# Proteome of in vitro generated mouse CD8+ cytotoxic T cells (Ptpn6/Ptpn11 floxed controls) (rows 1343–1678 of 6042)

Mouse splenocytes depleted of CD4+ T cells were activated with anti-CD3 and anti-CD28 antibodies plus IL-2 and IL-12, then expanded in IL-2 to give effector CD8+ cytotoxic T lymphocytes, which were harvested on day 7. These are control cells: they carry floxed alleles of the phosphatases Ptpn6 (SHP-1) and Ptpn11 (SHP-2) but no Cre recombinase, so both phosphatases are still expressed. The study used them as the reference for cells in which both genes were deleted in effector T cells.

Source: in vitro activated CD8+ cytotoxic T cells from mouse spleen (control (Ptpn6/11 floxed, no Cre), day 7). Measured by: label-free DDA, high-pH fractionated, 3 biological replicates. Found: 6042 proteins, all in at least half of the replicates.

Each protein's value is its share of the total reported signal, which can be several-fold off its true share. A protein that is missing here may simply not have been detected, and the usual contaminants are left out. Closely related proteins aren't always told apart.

Stk10: 83 ppm; Ppih: 83 ppm; Nop14: 83 ppm; Ap3b1: 82 ppm; Plcg2: 82 ppm; Ufm1: 82 ppm; Iars2: 82 ppm; Xpnpep1: 82 ppm; Cstf2: 82 ppm; Drg2: 82 ppm; Mta1: 81 ppm; Gtf2i: 81 ppm; Capns1: 81 ppm; Mad2l1: 81 ppm; Gbp3: 81 ppm; Chlsn: 81 ppm; Gorasp2: 81 ppm; Tmem33: 81 ppm; Rbx1: 81 ppm; B4galnt1: 81 ppm; Sacm1l: 81 ppm; Tacc3: 80 ppm; Sympk: 80 ppm; Ciapin1: 80 ppm; Utp18: 80 ppm; Hsd17b10: 80 ppm; Ipo4: 80 ppm; Sgta: 80 ppm; Zc3h15: 80 ppm; Znf207: 80 ppm.
Ada: 80 ppm; Nvl: 80 ppm; Rfc3: 80 ppm; Usp39: 80 ppm; Zc3h11a: 79 ppm; Thoc2: 79 ppm; Atp2a3: 79 ppm; Vps52: 79 ppm; Atxn10: 79 ppm; Ppan: 79 ppm; Yme1l1: 79 ppm; Nmi: 79 ppm; Pnn: 79 ppm; Slc2a3: 79 ppm; Nedd4: 79 ppm; Igf2bp3: 79 ppm; Dhx29: 79 ppm; Ube3a: 79 ppm; Mtch2: 79 ppm; Golgb1: 79 ppm; Lsm2: 78 ppm; Arhgap30: 78 ppm; Dok2: 78 ppm; Mlec: 78 ppm; Hmox2: 78 ppm; Tsr1: 78 ppm; Prrc2a: 78 ppm; Xpo7: 78 ppm; Srpk1: 77 ppm; Rpia: 77 ppm.
Fbll1: 77 ppm; Uba6: 77 ppm; Rap1gds1: 77 ppm; Ifi35: 77 ppm; Smarce1: 77 ppm; Stk26: 77 ppm; Tma7: 77 ppm; Cpsf3: 76 ppm; Cul2: 76 ppm; Uqcrh: 76 ppm; Ik: 76 ppm; Mical1: 76 ppm; Gar1: 76 ppm; Gimap9: 76 ppm; Snrpb2: 76 ppm; Ddx54: 75 ppm; Dync1li1: 75 ppm; Wdr3: 75 ppm; Tpd52l2: 75 ppm; Rad50: 75 ppm; Utp14a: 75 ppm; Cope: 75 ppm; Edf1: 75 ppm; Idh3g: 75 ppm; Emb: 75 ppm; Pitpna: 75 ppm; Lsm6: 75 ppm; Sec11a: 74 ppm; Cherp: 74 ppm; Ppp2r5d: 74 ppm.
Cd8b: 74 ppm; Esyt2: 74 ppm; Snrpc: 74 ppm; Prex1: 74 ppm; Ppp1cc: 74 ppm; Dus2: 74 ppm; Ppp4r3a: 74 ppm; Fip1l1: 74 ppm; Aqr: 74 ppm; Tor1aip1: 73 ppm; Arpc5l: 73 ppm; Hat1: 73 ppm; Denr: 73 ppm; Dynlrb1: 73 ppm; Camk4: 73 ppm; Cc2d1b: 73 ppm; Klhdc4: 73 ppm; Bcap29: 72 ppm; Runx3: 72 ppm; Rab21: 72 ppm; Trnt1: 72 ppm; Aifm1: 72 ppm; Hspa1l: 72 ppm; Akap8: 72 ppm; Scly: 72 ppm; Ubr2: 72 ppm; Lmnb2: 72 ppm; Rbm17: 72 ppm; Cpsf2: 72 ppm; Slmap: 72 ppm.
Atrx: 72 ppm; Rnps1: 72 ppm; Nup88: 72 ppm; Fyb1: 71 ppm; Mob1a: 71 ppm; Impa2: 71 ppm; Blvra: 71 ppm; Picalm: 71 ppm; Trmt2a: 71 ppm; Utp4: 71 ppm; Rer1: 71 ppm; Bcat1: 71 ppm; Ncln: 71 ppm; Exosc3: 71 ppm; Nmes1: 71 ppm; S100a11: 71 ppm; Dtx3l: 70 ppm; Pop1: 70 ppm; Adk: 70 ppm; Skic8: 70 ppm; Pfdn6: 70 ppm; Pura: 70 ppm; Srprb: 70 ppm; Uqcrfs1: 70 ppm; Pdcl3: 70 ppm; Tbcd: 70 ppm; Gtf2f1: 70 ppm; P01852 (T-cell receptor beta-1 chain C region): 70 ppm; Uqcrb: 70 ppm; Usp4: 70 ppm.
Polr1a: 69 ppm; Nop16: 69 ppm; Basp1: 69 ppm; Fam98b: 69 ppm; Crkl: 69 ppm; Irf2bp2: 69 ppm; Clip1: 69 ppm; Emd: 69 ppm; Cd3g: 69 ppm; Phf5a: 68 ppm; Atp5mf: 68 ppm; Metap1: 68 ppm; Cbr1: 68 ppm; Cdc73: 68 ppm; Timm44: 68 ppm; Aak1: 68 ppm; Brd4: 68 ppm; Nup160: 68 ppm; Pcmt1: 68 ppm; Cd8a: 68 ppm; Sec63: 67 ppm; Pmm2: 67 ppm; Mt1: 67 ppm; Letm1: 67 ppm; Pmpca: 67 ppm; Atp2b1: 67 ppm; Ftsj1: 67 ppm; Arih1: 67 ppm; Pus7: 67 ppm; Alad: 67 ppm.
Chsy1: 67 ppm; Gps1: 67 ppm; Cmtm7: 67 ppm; Tbl1xr1: 67 ppm; Cfdp1: 67 ppm; Pola1: 67 ppm; Ddx56: 67 ppm; Wdr75: 66 ppm; Noc2l: 66 ppm; Larp4: 66 ppm; Kif2a: 66 ppm; Mapk14: 66 ppm; Chtop: 66 ppm; Clpx: 66 ppm; Rpf2: 66 ppm; Cops5: 66 ppm; Jak1: 66 ppm; Pik3cd: 66 ppm; Gnas: 66 ppm; Clint1: 66 ppm; Emg1: 66 ppm; Bcat2: 66 ppm; Usp47: 65 ppm; Sec61b: 65 ppm; Ep400: 65 ppm; Rps6ka3: 65 ppm; Hpf1: 65 ppm; Cpne1: 65 ppm; Ifngr1: 65 ppm; Gnl2: 65 ppm.
Rrp1: 65 ppm; Cpne3: 65 ppm; Pgp: 64 ppm; Rnf114: 64 ppm; Mvd: 64 ppm; Rprd1b: 64 ppm; Pin1: 64 ppm; Eif2b2: 64 ppm; Ahctf1: 64 ppm; Bin1: 64 ppm; Dad1: 64 ppm; Psmd9: 64 ppm; Nt5c: 64 ppm; Ndufa8: 64 ppm; Ndufs3: 64 ppm; Elac2: 64 ppm; Clns1a: 64 ppm; Pyhin1: 64 ppm; Slc25a11: 64 ppm; Prp4k: 64 ppm; Get3: 63 ppm; Reep5: 63 ppm; Rrs1: 63 ppm; Dnajc13: 63 ppm; Cip2a: 63 ppm; Rdh11: 63 ppm; Gabpa: 63 ppm; Nup153: 63 ppm; Man2b1: 63 ppm; Myo9b: 63 ppm.
Afg3l2: 63 ppm; Wdr12: 63 ppm; Dock11: 63 ppm; Gpx4: 62 ppm; Wdr46: 62 ppm; Stk17b: 62 ppm; Spr: 62 ppm; Nploc4: 62 ppm; Rnf213: 62 ppm; Snrpe: 62 ppm; Asl: 62 ppm; Ubxn1: 62 ppm; Tmed5: 62 ppm; Pkn1: 62 ppm; Exosc6: 62 ppm; Ubash3a: 62 ppm; Atl3: 62 ppm; Parp9: 62 ppm; Larp7: 62 ppm; Oga: 62 ppm; Sema4a: 62 ppm; Naa25: 61 ppm; Eed: 61 ppm; Pfdn5: 61 ppm; Osbpl8: 61 ppm; Hsd17b4: 61 ppm; Cisd1: 61 ppm; Slc44a2: 61 ppm; Nudcd2: 61 ppm; Atg3: 61 ppm.
Cops3: 61 ppm; Ctnnbl1: 61 ppm; Ap3d1: 61 ppm; Vps25: 61 ppm; Anxa4: 61 ppm; Tradd: 61 ppm; Ampd2: 60 ppm; Man2a1: 60 ppm; Ubr5: 60 ppm; Thoc1: 60 ppm; Bicd2: 60 ppm; Purb: 60 ppm; Ndufa13: 60 ppm; Csnk1a1: 60 ppm; Ipo11: 60 ppm; H1-0: 60 ppm; Pno1: 60 ppm; Ppp1r18: 60 ppm; Eloa: 60 ppm; Gmfb: 60 ppm; Isg20: 60 ppm; Hist2h2aa1/H2ac20: 60 ppm; Nob1: 60 ppm; Ubl5: 60 ppm; Dnttip2: 60 ppm; Ctcf: 60 ppm; Myo5a: 60 ppm; Tiprl: 59 ppm; Pycr3: 59 ppm; Acp1: 59 ppm.
Ap1b1: 59 ppm; Ankfy1: 59 ppm; Gatad2b: 59 ppm; Ctla2a: 59 ppm; Pwp2: 59 ppm; Gm2a: 58 ppm; Spag9: 58 ppm; Ndufb10: 58 ppm; Emc1: 58 ppm; Exosc8: 58 ppm; Mphosph10: 58 ppm; Ppp3cb: 58 ppm; Slirp: 58 ppm; Jpt2: 58 ppm; Coro2a: 58 ppm; Pdcd6: 58 ppm; Myh14: 58 ppm; Las1l: 58 ppm; Ago2: 58 ppm; Crocc: 58 ppm; Nt5c3b: 57 ppm; Wipf1: 57 ppm; Thumpd3: 57 ppm; Nxf1: 57 ppm; Pdxk: 57 ppm; Hmmr: 57 ppm; Rfc1: 57 ppm; Lrrc40: 57 ppm; Tbc1d15: 57 ppm; Celf1: 57 ppm.
Cstf3: 57 ppm; Atp13a1: 57 ppm; Rap1a: 56 ppm; Cwc22: 56 ppm; Sin3a: 56 ppm; Cd2: 56 ppm.